== Pdcd11 – Protein RRP5 homolog in Rattus norvegicus ==

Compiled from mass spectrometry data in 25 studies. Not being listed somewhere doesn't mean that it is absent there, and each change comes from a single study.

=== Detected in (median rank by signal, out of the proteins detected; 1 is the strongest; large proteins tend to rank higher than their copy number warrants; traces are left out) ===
heart primordium	rank 510 of 7200 (1 study)
R28 cells	rank 410 of 4200 (1 study)
INS-1 cells	rank 630 of 5000 (1 study)
astrocytes	rank 560 of 3700 (1 study)
primitive heart tube	rank 820 of 7100 (1 study)
RCS cells	rank 630 of 3400 (1 study)
cardiomyocyte-neuron co-culture	rank 1200 of 2500 (1 study)
INS-1E cells	rank 2500 of 10000 (1 study)
cardiomyocytes	rank 1900 of 5500 (1 study)
neurointermediate lobe of pituitary	rank 2300 of 7400 (2 studies, 2100 to 2500)
oligodendrocyte precursor cells	rank 1800 of 3400 (1 study)
ovary	rank 1500 of 2400 (1 study)
thymus	rank 2200 of 3800 (1 study)
NR8383 cells	rank 2800 of 6000 (1 study)
liver	rank 2300 of 3500 (3 studies, 2000 to 3500)
bone marrow mesenchymal stromal cells	rank 3500 of 7300 (1 study)
Sertoli cells	rank 2800 of 4400 (1 study)
heart	rank 3500 of 6700 (1 study)
kidney	rank 4600 of 7600 (2 studies, 4400 to 4800)

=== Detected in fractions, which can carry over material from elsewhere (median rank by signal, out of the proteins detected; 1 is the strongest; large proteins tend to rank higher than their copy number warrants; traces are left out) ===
L6 myoblasts, membranes	rank 700 of 6200 (1 study)
INS-1E cells, nucleus	rank 950 of 9300 (1 study)

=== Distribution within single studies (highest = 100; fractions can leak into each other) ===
fractions of INS-1E cells: nucleus 100, whole 20, membranes 12, cytoplasm 2

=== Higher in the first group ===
bile acid diet (1% w/w, 10 days) vs control diet, in colonic epithelial cells isolated from male Wistar Munich rats: 1.4-fold (n=5)
6 h after oleic acid vs before treatment, in lung tissue of rats: 1.7-fold (n=3)
24 h after oleic acid vs before treatment, in lung tissue of rats: 2-fold (n=3)
Tbx18 transduction vs GFP transduction, in neonatal rat ventricular myocytes in culture: 1.5-fold (n=5)

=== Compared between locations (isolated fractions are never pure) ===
cytoplasm vs total lysate, in Rattus norvegicus INS-1E cells: 16-fold lower (n=3)
membrane fraction vs total lysate, in Rattus norvegicus INS-1E cells: 1.9-fold lower (n=3)
nucleus vs total lysate, in Rattus norvegicus INS-1E cells: 4.8-fold higher (n=3)